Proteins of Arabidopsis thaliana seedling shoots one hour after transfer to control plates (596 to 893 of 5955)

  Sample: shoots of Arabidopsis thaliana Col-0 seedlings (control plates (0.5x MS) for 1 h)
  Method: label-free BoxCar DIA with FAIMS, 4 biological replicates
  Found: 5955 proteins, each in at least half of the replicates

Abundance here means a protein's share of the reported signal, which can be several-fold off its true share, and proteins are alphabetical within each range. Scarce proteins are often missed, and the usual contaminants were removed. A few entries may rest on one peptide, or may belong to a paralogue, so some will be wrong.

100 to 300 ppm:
symbol,accession,protein_name
ACA4,O22218,"Calcium-transporting ATPase 4, plasma membrane-type"
accD,P56765,"Acetyl-coenzyme A carboxylase carboxyl transferase subunit beta, chloroplastic"
ACO1,Q42560,Aconitate hydratase 1
ACO4,Q06588,1-aminocyclopropane-1-carboxylate oxidase 4
ACP3,P25702,"Acyl carrier protein 3, chloroplastic"
ACR12,Q9LZ23,ACT domain-containing protein ACR12
ADF3,Q9ZSK4,Actin-depolymerizing factor 3
AGD5,Q9FL69,ADP-ribosylation factor GTPase-activating protein AGD5
AGO1,O04379,Protein argonaute 1
AHA2,P19456,"ATPase 2, plasma membrane-type"
AKR2A,Q9SAR5,Ankyrin repeat domain-containing protein 2A
ALDH2B4,Q9SU63,"Aldehyde dehydrogenase family 2 member B4, mitochondrial"
ALDH2B7,Q8S528,"Aldehyde dehydrogenase family 2 member B7, mitochondrial"
ALDH3F1,Q70E96,Aldehyde dehydrogenase family 3 member F1
ALDH5F1,Q9SAK4,"Succinate-semialdehyde dehydrogenase, mitochondrial"
ALS,P17597,"Acetolactate synthase, chloroplastic"
AMC4,O64517,Metacaspase-4
AMI1,Q9FR37,Amidase 1
ANN4,Q9ZVJ6,Annexin D4
APM1,Q8VZH2,Aminopeptidase M1
ARD4,Q8H185,Acireductone dioxygenase 4
ARGAH2,Q9ZPF5,"Arginase 2, chloroplastic/mitochondrial"
ASP1,P46643,"Aspartate aminotransferase, mitochondrial"
ASP2,P46645,"Aspartate aminotransferase, cytoplasmic isozyme 1"
AT1G03220.1,AT1G03220.1,Eukaryotic aspartyl protease family protein
At1g06760,P26568,Histone H1.1
At1g07660,P59259,Histone H4
AT1G10630.1,AT1G10630.1,ADP-ribosylation factor A1F
At1g14810,AT1G14810,semialdehyde dehydrogenase family protein
AT1G15140.1,AT1G15140.1,FAD/NAD(P)-binding oxidoreductase
AT1G17100.1,AT1G17100.1,SOUL heme-binding family protein
AT1G21440,AT1G21440,Phosphoenolpyruvate carboxylase family protein
At1g21680,AT1G21680,DPP6 N-terminal domain-like protein
At1g29670,Q9C7N4,GDSL esterase/lipase At1g29670
AT1G33600,AT1G33600,Leucine-rich repeat (LRR) family protein
At1g41830,AT1G41830,SKU5-similar 6
At1g42960,AT1G42960,inner membrane localized protein
At1g57770,AT1G57770,FAD/NAD(P)-binding oxidoreductase family protein
At1g62640,P49243,"Beta-ketoacyl-[acyl-carrier-protein] synthase III, chloroplastic"
At1g62780,AT1G62780,dimethylallyl%2C adenosine tRNA methylthiotransferase
AT1G64680,AT1G64680,beta-carotene isomerase D27
At1g68680,AT1G68680,SH3/FCH domain protein
AT1G70770.1,AT1G70770.1,transmembrane protein (Protein of unknown function DUF2359%2C transmembrane)
AT1G76010,AT1G76010,Alba DNA/RNA-binding protein
At2g14880,AT2G14880,SWIB/MDM2 domain superfamily protein
At2g20360,Q9SK66,"NADH dehydrogenase [ubiquinone] 1 alpha subcomplex subunit 9, mitochondrial"
At2g20690,AT2G20690,lumazine-binding family protein
At2g21250,AT2G21250,NAD(P)-linked oxidoreductase superfamily protein
At2g21390,Q9SJT9,Coatomer subunit alpha-2
At2g30930,AT2G30930,Expressed protein
AT2G32520,AT2G32520,alpha/beta-Hydrolases superfamily protein
At2g34460,Q8H124,"Uncharacterized protein At2g34460, chloroplastic"
At2g36145,AT2G36145,Expressed protein
At2g40660,AT2G40660,Nucleic acid-binding%2C OB-fold-like protein
At2g42690,Q9SJI7,Phospholipase A1-IIdelta
At2g44870,AT2G44870,replicase polyprotein 1ab protein
AT3G07470,AT3G07470,transmembrane protein%2C putative (Protein of unknown function%2C DUF538)
AT3G08030,AT3G08030,DNA-directed RNA polymerase subunit beta (Protein of unknown function%2C DUF642)
At3g12260,Q9LHI0,NADH dehydrogenase [ubiquinone] 1 alpha subcomplex subunit 6
At3g43540,AT3G43540,initiation factor 4F subunit (DUF1350)
At3g52990,AT3G52990,Pyruvate kinase family protein
AT3G53990.1,AT3G53990.1,Adenine nucleotide alpha hydrolases-like superfamily protein
AT3G59870.1,AT3G59870.1,hypothetical protein
At3g62530,AT3G62530,ARM repeat superfamily protein
At4g09670,Q9SZ83,Uncharacterized oxidoreductase At4g09670
AT4G17010.1,AT4G17010.1,transcription factor IIIB
At4g17560,Q8W463,Large ribosomal subunit protein bL19cz
AT4G20440,AT4G20440,small nuclear ribonucleoprotein associated protein B
At4g20830,Q9SVG4,Berberine bridge enzyme-like 19
At4g22670,Q93YR3,FAM10 family protein At4g22670
At4g27700,Q94A65,"Rhodanese-like domain-containing protein 14, chloroplastic"
At4g28360,AT4G28360,Ribosomal protein L22p/L17e family protein
At4g30010,AT4G30010,ATP-dependent RNA helicase
AT4G32590,AT4G32590,2Fe-2S ferredoxin-like superfamily protein
At4g36945,AT4G36945,PLC-like phosphodiesterases superfamily protein
AT4G39150,AT4G39150,DNAJ heat shock N-terminal domain-containing protein
At5g03430,AT5G03430,phosphoadenosine phosphosulfate (PAPS) reductase family protein
At5g06060,Q9LHT0,Tropinone reductase homolog At5g06060
At5g06660,AT5G06660,transmembrane/coiled-coil protein (Protein of unknown function DUF106%2C transmembrane)
At5g07830,Q9FF10,Heparanase-like protein 1
AT5G08570.1,AT5G08570.1,Pyruvate kinase family protein
At5g13450,Q96251,"ATP synthase subunit O, mitochondrial"
AT5G14910,AT5G14910,Heavy metal transport/detoxification superfamily protein
At5g16590,Q9FMD7,Probable inactive receptor kinase At5g16590
At5g19440,AT5G19440,NAD(P)-binding Rossmann-fold superfamily protein
At5g26710,O82462,"Glutamate--tRNA ligase, cytoplasmic"
At5g27470,Q39230,"Serine--tRNA ligase, cytoplasmic"
At5g28840,Q93VR3,"GDP-mannose 3,5-epimerase"
At5g35170,Q8VYL1,"Adenylate kinase 5, chloroplastic"
AT5G38530.1,AT5G38530.1,tryptophan synthase beta type 2
At5g39410,Q8LGI2,Probable mitochondrial saccharopine dehydrogenase-like oxidoreductase At5g39410
At5g39590,AT5G39590,TLD-domain containing nucleolar protein
At5g42850,Q9FMN4,Thioredoxin-like protein Clot
At5g45510,Q8VZC7,Probable disease resistance protein At5g45510
At5g48480,Q9LV66,Uncharacterized protein At5g48480
AT5G50565.1,AT5G50565.1,hypothetical protein
AT5G55610,AT5G55610,isopentenyl-diphosphate delta-isomerase
ATPC,Q96250,"ATP synthase subunit gamma, mitochondrial"
atpH,P56760,"ATP synthase subunit c, chloroplastic"
ATX1,Q94BT9,Copper transport protein ATX1
BASS2,Q1EBV7,"Sodium/pyruvate cotransporter BASS2, chloroplastic"
BCA5,Q94CE3,"Beta carbonic anhydrase 5, chloroplastic"
BCAT3,Q9M401,"Branched-chain-amino-acid aminotransferase 3, chloroplastic"
BGAL1,Q9SCW1,Beta-galactosidase 1
BGAL6,Q9FFN4,Beta-galactosidase 6
BIK1,O48814,Serine/threonine-protein kinase BIK1
CAC3,Q9LD43,"Acetyl-coenzyme A carboxylase carboxyl transferase subunit alpha, chloroplastic"
CAD9,P42734,Probable cinnamyl alcohol dehydrogenase 9
CARA,Q9LVW7,"Carbamoyl phosphate synthase small chain, chloroplastic"
CBSX3,Q9LEV3,"CBS domain-containing protein CBSX3, mitochondrial"
CCD1,O65572,"Carotenoid 9,10(9',10')-cleavage dioxygenase 1"
CCT3,Q84WV1,T-complex protein 1 subunit gamma
CCT5,O04450,T-complex protein 1 subunit epsilon
CGS1,P55217,"Cystathionine gamma-synthase 1, chloroplastic"
CHLD,Q9SJE1,"Magnesium-chelatase subunit ChlD, chloroplastic"
CHLH,Q9FNB0,"Magnesium-chelatase subunit ChlH, chloroplastic"
CHLI1,P16127,"Magnesium-chelatase subunit ChlI-1, chloroplastic"
CHLM,Q9SW18,"Magnesium protoporphyrin IX methyltransferase, chloroplastic"
CLPR1,Q9XJ35,"ATP-dependent Clp protease proteolytic subunit-related protein 1, chloroplastic"
CLPT1,Q93WL3,"ATP-dependent Clp protease ATP-binding subunit CLPT1, chloroplastic"
CML13,Q94AZ4,Probable calcium-binding protein CML13
CNX1,P29402,Calnexin homolog 1
COX2,P93285,Cytochrome c oxidase subunit 2
CP12-1,O22914,"Calvin cycle protein CP12-1, chloroplastic"
CPN60,P29197,"Chaperonin CPN60, mitochondrial"
CRR41,Q9C685,"Protein CHLORORESPIRATORY REDUCTION 41, chloroplastic"
CSY4,P20115,"Citrate synthase 4, mitochondrial"
CYP37,P82869,"Peptidyl-prolyl cis-trans isomerase CYP37, chloroplastic"
DAPB1,O80574,"4-hydroxy-tetrahydrodipicolinate reductase 1, chloroplastic"
DAPF,Q9LFG2,"Diaminopimelate epimerase, chloroplastic"
DHAR1,Q9FWR4,"Glutathione S-transferase DHAR1, mitochondrial"
DHAR2,Q9FRL8,Glutathione S-transferase DHAR2
DHS2,Q00218,"Phospho-2-dehydro-3-deoxyheptonate aldolase 2, chloroplastic"
DPE1,Q9LV91,"4-alpha-glucanotransferase DPE1, chloroplastic/amyloplastic"
DRP1A,P42697,Phragmoplastin DRP1A
DTC,Q9C5M0,Mitochondrial dicarboxylate/tricarboxylate transporter DTC
DVR,Q1H537,"Divinyl chlorophyllide a 8-vinyl-reductase, chloroplastic"
E1 ALPHA,P52901,"Pyruvate dehydrogenase E1 component subunit alpha-1, mitochondrial"
EMB2360,P42770,"Glutathione reductase, chloroplastic"
EMB3003,Q9C8P0,"Dihydrolipoyllysine-residue acetyltransferase component 5 of pyruvate dehydrogenase complex, chloroplastic"
EMB86,Q9FFC7,"Alanine--tRNA ligase, chloroplastic/mitochondrial"
ENODL19,Q9STZ8,Early nodulin-like protein 19
EXL4,Q9FY71,Protein EXORDIUM-like 4
EXPA3,O80932,Expansin-A3
FLA13,Q9FFH6,Fasciclin-like arabinogalactan protein 13
FTRA1,Q9FHL4,"Ferredoxin-thioredoxin reductase subunit A1, chloroplastic"
GDH3,Q9LQL0,"Glycine cleavage system H protein 3, mitochondrial"
GDPDL1,Q7Y208,Glycerophosphodiester phosphodiesterase GDPDL1
GDPDL4,Q9FJ62,Glycerophosphodiester phosphodiesterase GDPDL4
GLPK,Q9M8L4,Glycerol kinase
GLX1,O65398,Lactoylglutathione lyase GLX1
GLY3,Q9C8L4,"Persulfide dioxygenase ETHE1 homolog, mitochondrial"
GLYR1,Q9LSV0,Glyoxylate/succinic semialdehyde reductase 1
GORK,Q94A76,Potassium channel GORK
GRF2,Q01525,14-3-3-like protein GF14 omega
GRF7,Q96300,14-3-3-like protein GF14 nu
GSH1,P46309,"Glutamate--cysteine ligase, chloroplastic"
GSTF10,P42761,Glutathione S-transferase F10
HEMB1,Q9SFH9,"Delta-aminolevulinic acid dehydratase 1, chloroplastic"
HISN4,Q9SZ30,"Imidazole glycerol phosphate synthase hisHF, chloroplastic"
HSP90-4,O03986,Heat shock protein 90-4
HSP90-6,F4JFN3,"Heat shock protein 90-6, mitochondrial"
IBI1,Q9M084,"Aspartate--tRNA ligase 2, cytoplasmic"
JAL34,O04310,Jacalin-related lectin 34
KAS2,Q9C9P4,"3-oxoacyl-[acyl-carrier-protein] synthase II, chloroplastic"
KING1,Q8LBB2,SNF1-related protein kinase regulatory subunit gamma-1
LACS9,Q9CAP8,"Long chain acyl-CoA synthetase 9, chloroplastic"
LAP2,Q944P7,"Leucine aminopeptidase 2, chloroplastic"
LHCA6,Q8LCQ4,"Photosystem I chlorophyll a/b-binding protein 6, chloroplastic"
LPA1,Q9SRY4,"Protein LOW PSII ACCUMULATION 1, chloroplastic"
LPA3,Q8H0W0,Protein LPA3
MAM1,Q9FG67,"Methylthioalkylmalate synthase 1, chloroplastic"
METK3,Q9SJL8,S-adenosylmethionine synthase 3
MIND1,Q9MBA2,"Septum site-determining protein minD homolog, chloroplastic"
MKK2,Q9S7U9,Mitogen-activated protein kinase kinase 2
MLP423,Q93VR4,MLP-like protein 423
MPA1,Q8H0S9,Puromycin-sensitive aminopeptidase
MTHFR1,Q9SE60,Methylenetetrahydrofolate reductase (NADH) 1
MTHFR2,O80585,Methylenetetrahydrofolate reductase (NADH) 2
NAGK,Q9SCL7,"Acetylglutamate kinase, chloroplastic"
ndhA,Q37165,"NAD(P)H-quinone oxidoreductase subunit 1, chloroplastic"
NFYB2,Q9FGJ3,Nuclear transcription factor Y subunit B-2
NLP3,Q8RUF8,"Omega-amidase, chloroplastic"
OMT1,Q9FK25,Flavone 3'-O-methyltransferase 1
OOP,Q94AM1,"Organellar oligopeptidase A, chloroplastic/mitochondrial"
OXP1,Q9FIZ7,5-oxoprolinase 1
P5CSA,P54887,Delta-1-pyrroline-5-carboxylate synthase A
PAC1,O81148,Proteasome subunit alpha type-4-A
PAE2,Q42134,Proteasome subunit alpha type-5-B
PAE7,Q940J8,Pectin acetylesterase 7
PAG1,O23715,Proteasome subunit alpha type-3
PBD1,O23714,Proteasome subunit beta type-2-A
PDH-E1 ALPHA,O24457,"Pyruvate dehydrogenase E1 component subunit alpha-3, chloroplastic"
PDS,Q07356,"15-cis-phytoene desaturase, chloroplastic/chromoplastic"
PECT1,Q9ZVI9,Ethanolamine-phosphate cytidylyltransferase
PER34,Q9SMU8,Peroxidase 34
petG,P56775,Cytochrome b6-f complex subunit 5
PGRL1A,Q8H112,"PGR5-like protein 1A, chloroplastic"
PHB1,O49460,"Prohibitin-1, mitochondrial"
PHB2,Q9ZNT7,"Prohibitin-2, mitochondrial"
PHOT2,P93025,Phototropin-2
PIP1-3,Q08733,Aquaporin PIP1-3
PIP1-5,Q8LAA6,Probable aquaporin PIP1-5
PIP2-2,P43287,Aquaporin PIP2-2
PLC2,Q39033,Phosphoinositide phospholipase C 2
PLDALPHA1,Q38882,Phospholipase D alpha 1
PPD4,O49292,"PsbP domain-containing protein 4, chloroplastic"
PPL1,P82538,"PsbP-like protein 1, chloroplastic"
PPT1,Q8RXN3,"Phosphoenolpyruvate/phosphate translocator 1, chloroplastic"
PSA3,Q9M3C6,"Photosystem I assembly factor PSA3, chloroplastic"
PSAH2/PSAH1,Q9SUI6,"Photosystem I reaction center subunit VI-2, chloroplastic"
PSAO,Q949Q5,Photosystem I subunit O
PSAT2,Q9SHP0,"Phosphoserine aminotransferase 2, chloroplastic"
PSB27-1,Q9LR64,"Photosystem II repair protein PSB27-H1, chloroplastic"
PURA1,Q9SKZ1,Transcription factor Pur-alpha 1
PYRE-F,Q42586,Uridine 5'-monophosphate synthase
RABA4B,Q9SMQ6,Ras-related protein RABA4b
RABA5A,Q9FGK5,Ras-related protein RABA5a
RABC1,O23657,Ras-related protein RABC1
RABE1C,P28186,Ras-related protein RABE1c
RABG3B,O04157,Ras-related protein RABG3b
RAD52-2,Q9FIJ4,"DNA repair RAD52-like protein 2, chloroplastic"
RBG5,Q9C909,"Glycine-rich RNA-binding protein 5, mitochondrial"
RCE1,Q9SDY5,NEDD8-conjugating enzyme Ubc12
RER3,Q9C9Z2,"Protein RETICULATA-RELATED 3, chloroplastic"
RER4,Q94CJ5,"Protein RETICULATA-RELATED 4, chloroplastic"
RFS6,Q8RX87,Probable galactinol--sucrose galactosyltransferase 6
RGGC,Q9LVT8,RGG repeats nuclear RNA binding protein C
RGP1,Q9SRT9,UDP-arabinopyranose mutase 1
RIBA1,P47924,"Bifunctional riboflavin biosynthesis protein RIBA 1, chloroplastic"
RIDA,Q94JQ4,"Reactive Intermediate Deaminase A, chloroplastic"
RPL13AB,Q9LRX8,Large ribosomal subunit protein uL13y
rpl16,P56793,Large ribosomal subunit protein uL16c
RPL21A/RPL21E,Q43291,Large ribosomal subunit protein eL21z/eL21y
RPL26A,P51414,Large ribosomal subunit protein uL24z
RPL27,Q9FLN4,Large ribosomal subunit protein bL27c
RPL27C,P51419,Large ribosomal subunit protein eL27x
RPL31,Q9FWS4,Large ribosomal subunit protein bL31c
RPL32A,P49211,Large ribosomal subunit protein eL32z
RPL35A,Q9SF53,Large ribosomal subunit protein uL29z
RPL37AC,Q8RXU5,Large ribosomal subunit protein eL43y
RPL4D,P49691,Large ribosomal subunit protein uL4y
RPL9D,Q9SZX9,Large ribosomal subunit protein uL6x
RPN10,P55034,26S proteasome non-ATPase regulatory subunit 4 homolog
RPN11,Q9LT08,26S proteasome non-ATPase regulatory subunit 14 homolog
RPN2A,O48844,26S proteasome non-ATPase regulatory subunit 1 homolog A
RPN3A,Q9LNU4,26S proteasome non-ATPase regulatory subunit 3 homolog A
RPN6,Q9LP45,26S proteasome non-ATPase regulatory subunit 11 homolog
RPP0B,Q42112,Large ribosomal subunit protein uL10y
RPP1B,O23095,Large ribosomal subunit protein P1z
RPP1C,Q8LEQ0,Large ribosomal subunit protein P1y
RPS10,Q9LK61,Small ribosomal subunit protein uS10c
rps11,P56802,Small ribosomal subunit protein uS11c
RPS12A,Q9S9P1,Small ribosomal subunit protein eS12z
RPS16-1,O65686,Small ribosomal subunit protein bS16cy
RPS17,P16180,Small ribosomal subunit protein uS17c
rps18,P56807,Small ribosomal subunit protein bS18c
RPS28A,Q9SR73,Small ribosomal subunit protein eS28z/eS28y
RPS3B,Q9M339,Small ribosomal subunit protein uS3y
RPS6A,O48549,Small ribosomal subunit protein eS6z
SAHH2,Q9LK36,Adenosylhomocysteinase 2
SBE2.2,Q9LZS3,"1,4-alpha-glucan-branching enzyme 2-2, chloroplastic/amyloplastic"
SBT1.4,Q9LVJ1,Subtilisin-like protease SBT1.4
SCAMP3,Q9M5P2,Secretory carrier-associated membrane protein 3
SCPL42,Q9FH05,Serine carboxypeptidase-like 42
SCPL49,P32826,Serine carboxypeptidase-like 49
SCY1,Q38885,"Preprotein translocase subunit SCY1, chloroplastic"
SDH1-1,O82663,"Succinate dehydrogenase [ubiquinone] flavoprotein subunit 1, mitochondrial"
SFGH,Q8LAS8,S-formylglutathione hydrolase
SOX,Q9S850,Sulfite oxidase
SSU1,Q9ZW85,3-isopropylmalate dehydratase small subunit 1
SYNC1,Q9SW96,"Asparagine--tRNA ligase, cytoplasmic 1"
THI1,Q38814,"Thiamine thiazole synthase, chloroplastic"
TIC20-V,Q9FM67,"Protein TIC 20-v, chloroplastic"
TIC62,Q8H0U5,"Protein TIC 62, chloroplastic"
TIF3E1,Q9C5Z3,Eukaryotic translation initiation factor 3 subunit E
TIG,Q8S9L5,"Trigger factor-like protein TIG, Chloroplastic"
TIL,Q9FGT8,Temperature-induced lipocalin-1
TL17,P81760,"Thylakoid lumenal 17.4 kDa protein, chloroplastic"
TMN12,F4JRE0,Transmembrane 9 superfamily member 12
TOC159,O81283,"Translocase of chloroplast 159, chloroplastic"
TOC34,Q38906,"Translocase of chloroplast 34, chloroplastic"
TSB2,P25269,"Tryptophan synthase beta chain 2, chloroplastic"
U2AF35A/U2AF35B,Q9S709,Splicing factor U2af small subunit A
UGP1,P57751,UTP--glucose-1-phosphate uridylyltransferase 1
UGT73B4,Q7Y232,UDP-glycosyltransferase 73B4
UGT74D1,Q9SKC5,UDP-glycosyltransferase 74D1
VDAC3,Q9SMX3,Mitochondrial outer membrane protein porin 3
VEP1,Q9STX2,"3-oxo-Delta(4,5)-steroid 5-beta-reductase"
VHA-D,Q9XGM1,V-type proton ATPase subunit D
VLN2,O81644,Villin-2
VLN3,O81645,Villin-3
WPP2,Q9C500,WPP domain-containing protein 2
XTH22,Q38857,Xyloglucan endotransglucosylase/hydrolase protein 22
XTH24,P24806,Xyloglucan endotransglucosylase/hydrolase protein 24
XYL2,F4J6T7,Putative alpha-xylosidase 2
ycf3,P61843,Photosystem I assembly protein Ycf3
YMF19,P93303,ATP synthase protein YMF19